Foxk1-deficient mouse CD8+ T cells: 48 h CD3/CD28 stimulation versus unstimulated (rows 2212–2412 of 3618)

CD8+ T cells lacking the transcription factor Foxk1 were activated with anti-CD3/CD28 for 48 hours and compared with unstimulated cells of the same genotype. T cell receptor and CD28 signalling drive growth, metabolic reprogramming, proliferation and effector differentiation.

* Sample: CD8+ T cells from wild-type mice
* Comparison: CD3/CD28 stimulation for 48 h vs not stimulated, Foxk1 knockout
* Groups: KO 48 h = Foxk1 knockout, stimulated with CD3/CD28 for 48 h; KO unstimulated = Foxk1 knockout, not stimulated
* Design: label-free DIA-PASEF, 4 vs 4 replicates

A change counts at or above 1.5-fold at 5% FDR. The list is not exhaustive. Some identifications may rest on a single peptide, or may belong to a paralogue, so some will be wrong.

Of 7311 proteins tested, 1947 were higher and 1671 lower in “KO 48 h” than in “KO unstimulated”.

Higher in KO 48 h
* Ckap4  2-fold, 4/4 agree
* Rps16  2-fold, 4/4 agree
* Aven  2-fold, 4/4 agree
* Tlk1  2-fold, 4/4 agree
* Cop1  2-fold, 4/4 agree
* Eif4b  2-fold, 4/4 agree
* Rps6kc1  2-fold, 4/4 agree
* Aggf1  2-fold, 4/4 agree
* Tmem259  2-fold, 4/4 agree
* Slc25a17  2-fold, 4/4 agree
* Telo2  2-fold, 4/4 agree
* Itpripl1  2-fold, 3/3 agree
* Wdr3  2-fold, 4/4 agree
* Capg  2-fold, 4/4 agree
* Ddx56  2-fold, 4/4 agree
* Ergic1  2-fold, 4/4 agree
* Igf2bp2  2-fold, 4/4 agree
* Nomo1  2-fold, 4/4 agree
* Uevld  2-fold, 4/4 agree
* Stx18  2-fold, 4/4 agree
* Dnlz  2-fold, 4/4 agree
* Dtwd1  2-fold, 3/3 agree
* Gpam  2-fold, 4/4 agree
* Rpia  2-fold, 4/4 agree
* Abcb10  2-fold, 4/4 agree
* Plaur  2-fold, 4/4 agree
* Setd3  2-fold, 4/4 agree
* Elp1  2-fold, 4/4 agree
* Rpf1  2-fold, 4/4 agree
* Psmg3  2-fold, 4/4 agree
* Malsu1  2-fold, 4/4 agree
* Rcc1l  2-fold, 4/4 agree
* Aar2  2-fold, 4/4 agree
* Msto1  2-fold, 4/4 agree
* Nop14  2-fold, 4/4 agree
* Sh2b1  2-fold, 4/4 agree
* Eaf1  2-fold, 4/4 agree
* Dnajc25  2-fold, 4/4 agree
* Slf2  2-fold, 4/4 agree
* Kifc5b  2-fold, 4/4 agree
* Mrps30  2-fold, 4/4 agree
* Vcpkmt  2-fold, 4/4 agree
* Nudt5  2-fold, 4/4 agree
* Trim27  2-fold, 4/4 agree
* Ppp5c  2-fold, 4/4 agree
* Ambra1  2-fold, 4/4 agree
* Igf1r  2-fold, 4/4 agree
* Cenpo  2-fold, 4/4 agree
* Junb  2-fold, 4/4 agree
* Carhsp1  2-fold, 4/4 agree
* Bclaf3  2-fold, 4/4 agree
* Rfc4  2-fold, 4/4 agree
* Mydgf  2-fold, 4/4 agree
* Coq4  2-fold, 4/4 agree
* Cdc34  2-fold, 4/4 agree
* Eif5b  2-fold, 4/4 agree
* Slc39a10  2-fold, 4/4 agree
* Mrm3  2-fold, 4/4 agree
* Relb  2-fold, 4/4 agree
* Bmi1  2-fold, 4/4 agree
* Ubr5  2-fold, 4/4 agree
* Tyw1  2-fold, 4/4 agree
* Mettl1  2-fold, 4/4 agree
* Snx3  1.9-fold, 4/4 agree
* Gspt1  1.9-fold, 4/4 agree
* Cox16  1.9-fold, 4/4 agree
* Hspd1  1.9-fold, 4/4 agree
* Mrpl38  1.9-fold, 4/4 agree
* Coa8  1.9-fold, 4/4 agree
* Arhgap10  1.9-fold, 4/4 agree
* Tacc2  1.9-fold, 4/4 agree
* Nubp1  1.9-fold, 4/4 agree
* Katna1  1.9-fold, 4/4 agree
* Rpap2  1.9-fold, 4/4 agree
* Eif3d  1.9-fold, 4/4 agree
* Mrpl45  1.9-fold, 4/4 agree
* Lap3  1.9-fold, 4/4 agree
* Mrpl11  1.9-fold, 4/4 agree
* Papolg  1.9-fold, 4/4 agree
* Znf771  1.9-fold, 4/4 agree
* Ubn2  1.9-fold, 4/4 agree
* Gmps  1.9-fold, 4/4 agree
* Grwd1  1.9-fold, 4/4 agree
* Mnat1  1.9-fold, 4/4 agree
* Atr  1.9-fold, 4/4 agree
* Csnk2a1  1.9-fold, 4/4 agree
* Usp15  1.9-fold, 4/4 agree
* Ankrd49  1.9-fold, 4/4 agree
* Tbl3  1.9-fold, 4/4 agree
* Nkrf  1.9-fold, 4/4 agree
* Mcmbp  1.9-fold, 4/4 agree
* Gcn1  1.9-fold, 4/4 agree
* Trap1  1.9-fold, 4/4 agree
* Ppan  1.9-fold, 4/4 agree
* Mgat5  1.9-fold, 4/4 agree
* Aatf  1.9-fold, 4/4 agree
* Sco2  1.9-fold, 4/4 agree
* Eif3h  1.9-fold, 4/4 agree
* Rfc2  1.9-fold, 4/4 agree
* Rps13  1.9-fold, 4/4 agree
* Stoml2  1.9-fold, 4/4 agree

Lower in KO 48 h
* Mavs  2-fold, 4/4 agree
* Fuca1  2-fold, 3/3 agree
* Zbtb8os  2-fold, 4/4 agree
* Prkx  2-fold, 4/4 agree
* Mtco2  2-fold, 4/4 agree
* Sell  2-fold, 4/4 agree
* Rbks  2-fold, 4/4 agree
* Fam13b  2-fold, 4/4 agree
* Parp12  2-fold, 4/4 agree
* Crtc1  2-fold, 3/3 agree
* Zhx2  2-fold, 4/4 agree
* Bcl11b  2-fold, 4/4 agree
* Arpc1b  2-fold, 4/4 agree
* Tor1aip1  2-fold, 4/4 agree
* Fam78a  2-fold, 4/4 agree
* Tmem115  2-fold, 4/4 agree
* Mtif3  2-fold, 4/4 agree
* Phf2  2-fold, 4/4 agree
* Tmx3  2-fold, 4/4 agree
* Coq9  2-fold, 4/4 agree
* Cmpk1  2-fold, 4/4 agree
* Phykpl  2-fold, 4/4 agree
* Pcbd2  2-fold, 4/4 agree
* Rara  2-fold, 4/4 agree
* Tnfaip8l1  2-fold, 3/3 agree
* Dnajc9  2-fold, 4/4 agree
* Pstpip1  2-fold, 4/4 agree
* Dock11  2-fold, 4/4 agree
* Bpnt1  2-fold, 4/4 agree
* Cs  2-fold, 4/4 agree
* Ano10  2-fold, 4/4 agree
* Znf148  2-fold, 4/4 agree
* Cfl1  2-fold, 4/4 agree
* Sephs1  2-fold, 4/4 agree
* Nat2  2-fold, 4/4 agree
* Trpv2  2-fold, 4/4 agree
* Grb2  2-fold, 4/4 agree
* Lck  2-fold, 4/4 agree
* Slc25a35  1.9-fold, 4/4 agree
* Mapk3  1.9-fold, 4/4 agree
* Inpp5d  1.9-fold, 4/4 agree
* Mbd2  1.9-fold, 4/4 agree
* Man2b2  1.9-fold, 4/4 agree
* Scly  1.9-fold, 4/4 agree
* Dnajb4  1.9-fold, 4/4 agree
* Msl1  1.9-fold, 4/4 agree
* Oxr1  1.9-fold, 4/4 agree
* Alg10b  1.9-fold, 4/4 agree
* Lrrc8c  1.9-fold, 4/4 agree
* Ifngr1  1.9-fold, 4/4 agree
* Slc12a7  1.9-fold, 4/4 agree
* Sf3b4  1.9-fold, 4/4 agree
* Sgpp1  1.9-fold, 4/4 agree
* Zmynd11  1.9-fold, 4/4 agree
* Ssbp3  1.9-fold, 4/4 agree
* Vav1  1.9-fold, 4/4 agree
* Timm13  1.9-fold, 4/4 agree
* Lamp1  1.9-fold, 4/4 agree
* Thy1  1.9-fold, 4/4 agree
* Q0VG49, Uncharacterized protein C15orf61 homolog  1.9-fold, 4/4 agree
* Tgfbrap1  1.9-fold, 2/2 agree
* Gltp  1.9-fold, 4/4 agree
* Camk2d  1.9-fold, 4/4 agree
* Idnk  1.9-fold, 4/4 agree
* Ube2h  1.9-fold, 4/4 agree
* Npc2  1.9-fold, 4/4 agree
* Ap3s1  1.9-fold, 4/4 agree
* Nit1  1.9-fold, 4/4 agree
* Ankrd13a  1.9-fold, 4/4 agree
* Ramac  1.9-fold, 4/4 agree
* Terf1  1.9-fold, 4/4 agree
* Wdr37  1.9-fold, 4/4 agree
* Mical1  1.9-fold, 4/4 agree
* Nsd3  1.9-fold, 4/4 agree
* Tmod3  1.9-fold, 4/4 agree
* Plekha1  1.9-fold, 4/4 agree
* Prcc  1.9-fold, 4/4 agree
* Prkaa1  1.9-fold, 4/4 agree
* Gramd2b  1.9-fold, 4/4 agree
* Hdac4  1.9-fold, 4/4 agree
* Fam98c  1.9-fold, 4/4 agree
* Lxn  1.9-fold, 4/4 agree
* Fhip2a  1.9-fold, 4/4 agree
* Cdk5  1.9-fold, 4/4 agree
* Tom1  1.9-fold, 4/4 agree
* Als2cl  1.9-fold, 4/4 agree
* Arl6ip4  1.9-fold, 4/4 agree
* Ostm1  1.9-fold, 2/2 agree
* Pcmtd2  1.9-fold, 2/2 agree
* Xpnpep3  1.9-fold, 4/4 agree
* Mapk7  1.9-fold, 4/4 agree
* Spn  1.9-fold, 4/4 agree
* Nrm  1.9-fold, 4/4 agree
* Ngly1  1.9-fold, 4/4 agree
* Lmf1  1.9-fold, 4/4 agree
* Arhgap30  1.9-fold, 4/4 agree
* Glud1  1.9-fold, 4/4 agree
* Ublcp1  1.9-fold, 4/4 agree
* Agpat1  1.9-fold, 4/4 agree
* Slc25a29  1.9-fold, 3/3 agree